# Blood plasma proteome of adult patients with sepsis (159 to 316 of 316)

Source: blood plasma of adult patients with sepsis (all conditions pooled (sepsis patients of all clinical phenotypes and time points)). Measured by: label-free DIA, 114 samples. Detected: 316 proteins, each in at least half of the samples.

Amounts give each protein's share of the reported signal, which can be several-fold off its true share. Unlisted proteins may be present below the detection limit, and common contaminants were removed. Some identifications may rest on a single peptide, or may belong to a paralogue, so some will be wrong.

gene	description	share (ppm)
PPBP	Platelet basic protein	99
IGKV1-12	Immunoglobulin kappa variable 1-12	96
ACTC1	Actin, alpha cardiac muscle 1	96
IGKV1D-13	Immunoglobulin kappa variable 1D-13	95
IGLV9-49	Immunoglobulin lambda variable 9-49	91
FETUB	Fetuin-B	90
IGHV1-2	Immunoglobulin heavy variable 1-2	88
IGHV1-18	Immunoglobulin heavy variable 1-18	87
P0DOX4	Immunoglobulin epsilon heavy chain	83
IGKV1-27	Immunoglobulin kappa variable 1-27	82
GPX3	Glutathione peroxidase 3	82
C1RL	Complement C1r subcomponent-like protein	79
ESD	S-formylglutathione hydrolase	76
SELENOP	Selenoprotein P	73
GPLD1	Phosphatidylinositol-glycan-specific phospholipase D	69
MASP1	Mannan-binding lectin serine protease 1	66
APOC4	Apolipoprotein C-IV	66
F5	Coagulation factor V	66
IGHV1-46	Immunoglobulin heavy variable 1-46	66
IGHV1-69	Immunoglobulin heavy variable 1-69	65
CA1	Carbonic anhydrase 1	64
S100A9	Protein S100-A9	63
PRDX6	Peroxiredoxin-6	62
ALDH1A1	Aldehyde dehydrogenase 1A1	59
F11	Coagulation factor XI	59
IGKV1-16	Immunoglobulin kappa variable 1-16	58
CFD	Complement factor D	57
ECM1	Extracellular matrix protein 1	56
ATRN	Attractin	54
TGFBI	Transforming growth factor-beta-induced protein ig-h3	53
ASS1	Argininosuccinate synthase	52
PEBP1	Phosphatidylethanolamine-binding protein 1	51
CFHR5	Complement factor H-related protein 5	51
IGHV4-4	Immunoglobulin heavy variable 4-4	50
B2M	Beta-2-microglobulin	49
QSOX1	Sulfhydryl oxidase 1	47
IGLV3-19	Immunoglobulin lambda variable 3-19	47
F13A1	Coagulation factor XIII A chain	46
PIGR	Polymeric immunoglobulin receptor	46
SERPINA10	Protein Z-dependent protease inhibitor	44
GP1BA	Platelet glycoprotein Ib alpha chain	44
IGKV1D-16	Immunoglobulin kappa variable 1D-16	44
S100A8	Protein S100-A8	44
SERPINA5	Plasma serine protease inhibitor	42
IGLV3-10	Immunoglobulin lambda variable 3-10	41
CD14	Monocyte differentiation antigen CD14	41
APOF	Apolipoprotein F	40
IGHV1-8	Immunoglobulin heavy variable 1-8	40
MST1	Hepatocyte growth factor-like protein	39
IGHV3-38	Probable non-functional immunoglobulin heavy variable 3-38	39
CST3	Cystatin-C	38
IGKV6-21	Immunoglobulin kappa variable 6-21	38
FGL1	Fibrinogen-like protein 1	38
IGFBP3	Insulin-like growth factor-binding protein 3	36
C4BPB	C4b-binding protein beta chain	33
PLTP	Phospholipid transfer protein	33
LYZ	Lysozyme C	33
PRG4	Proteoglycan 4	33
PZP	Pregnancy zone protein	33
THBS1	Thrombospondin-1	32
EFEMP1	EGF-containing fibulin-like extracellular matrix protein 1	32
PKLR	Pyruvate kinase PKLR	31
MBL2	Mannose-binding protein C	30
FCGR3A	Low affinity immunoglobulin gamma Fc region receptor III-A	30
LCAT	Phosphatidylcholine-sterol acyltransferase	29
IGFBP2	Insulin-like growth factor-binding protein 2	28
SHBG	Sex hormone-binding globulin	27
FCGBP	IgGFc-binding protein	27
F13B	Coagulation factor XIII B chain	27
ALDOB	Fructose-bisphosphate aldolase B	26
EEF1A1	Elongation factor 1-alpha 1	26
IGKV6D-21	Immunoglobulin kappa variable 6D-21	26
IGKV2D-29	Immunoglobulin kappa variable 2D-29	25
H2AC11	Histone H2A type 1	25
BTD	Biotinidase	24
PF4	Platelet factor 4	24
CFL1	Cofilin-1	24
PROZ	Vitamin K-dependent protein Z	24
SOD3	Extracellular superoxide dismutase [Cu-Zn]	23
MAN1A1	Mannosyl-oligosaccharide 1,2-alpha-mannosidase IA	23
HSPA5	Endoplasmic reticulum chaperone BiP	23
PRDX2	Peroxiredoxin-2	23
H2BC12	Histone H2B type 1-K	22
PROC	Vitamin K-dependent protein C	22
CLEC3B	Tetranectin	22
LPA	Apolipoprotein(a)	22
LILRA1	Leukocyte immunoglobulin-like receptor subfamily A member 1	21
SELL	L-selectin	21
IGLV2-11	Immunoglobulin lambda variable 2-11	21
BCHE	Cholinesterase	21
IGHV1-3	Immunoglobulin heavy variable 1-3	21
CNDP1	Beta-Ala-His dipeptidase	21
AGXT	Alanine--glyoxylate aminotransferase	21
HSPA8	Heat shock cognate 71 kDa protein	19
FLNA	Filamin-A	19
HGFAC	Hepatocyte growth factor activator serine protease	19
TLN1	Talin-1	19
YWHAZ	14-3-3 protein zeta/delta	18
TUBB	Tubulin beta chain	17
LDHB	L-lactate dehydrogenase B chain	17
CA2	Carbonic anhydrase 2	17
IGHV4-34	Immunoglobulin heavy variable 4-34	16
ADIPOQ	Adiponectin	16
GSTO1	Glutathione S-transferase omega-1	16
GAPDH	Glyceraldehyde-3-phosphate dehydrogenase	16
VCAM1	Vascular cell adhesion protein 1	15
ENO1	Alpha-enolase	14
HABP2	Factor VII-activating protease	14
IGHV3-30	Immunoglobulin heavy variable 3-30	14
TUBA1B	Tubulin alpha-1B chain	14
IGHV3-72	Immunoglobulin heavy variable 3-72	13
PFN1	Profilin-1	13
IGLV3-25	Immunoglobulin lambda variable 3-25	13
MYH9	Myosin-9	13
LDHA	L-lactate dehydrogenase A chain	12
CALR	Calreticulin	12
MSN	Moesin	12
IGLV6-57	Immunoglobulin lambda variable 6-57	12
H4C1	Histone H4	11
VCL	Vinculin	11
ITGA2B	Integrin alpha-IIb	11
CTSD	Cathepsin D	11
LAMP2	Lysosome-associated membrane glycoprotein 2	10
VSIG4	V-set and immunoglobulin domain-containing protein 4	9.6
B4GALT5	Beta-1,4-galactosyltransferase 5	9
TFRC	Transferrin receptor protein 1	8.8
IGLV3-9	Immunoglobulin lambda variable 3-9	8.5
HSP90B1	Endoplasmin	8.2
RAP1B	Ras-related protein Rap-1b	8.2
PEPD	Xaa-Pro dipeptidase	7.6
TALDO1	Transaldolase	7.5
PRTN3	Myeloblastin	7.5
ALDOA	Fructose-bisphosphate aldolase A	7.4
CAT	Catalase	7.4
HSP90AA1	Heat shock protein HSP 90-alpha	6.6
TKT	Transketolase	6.5
CAMP	Cathelicidin antimicrobial peptide	6.5
YWHAQ	14-3-3 protein theta	6
ACTN1	Alpha-actinin-1	5.2
MB	Myoglobin	4.9
LCN2	Neutrophil gelatinase-associated lipocalin	3.9
UGP2	UTP--glucose-1-phosphate uridylyltransferase	3.7
HPD	4-hydroxyphenylpyruvate dioxygenase	3.6
CDH5	Cadherin-5	3.5
PDIA3	Protein disulfide-isomerase A3	3.4
SELENBP1	Methanethiol oxidase	3.3
ICAM1	Intercellular adhesion molecule 1	3.3
PARK7	Parkinson disease protein 7	3.2
CORO1A	Coronin-1A	2.6
PRDX1	Peroxiredoxin-1	2.5
LYVE1	Lymphatic vessel endothelial hyaluronic acid receptor 1	2.4
ICOSLG	ICOS ligand	2.3
HSP90AB1	Heat shock protein HSP 90-beta	2.3
P4HB	Protein disulfide-isomerase	2.2
ZYX	Zyxin	1.9
WARS1	Tryptophan--tRNA ligase, cytoplasmic	1.5
PSMA5	Proteasome subunit alpha type-5	1.3
EIF5A	Eukaryotic translation initiation factor 5A-1	0.7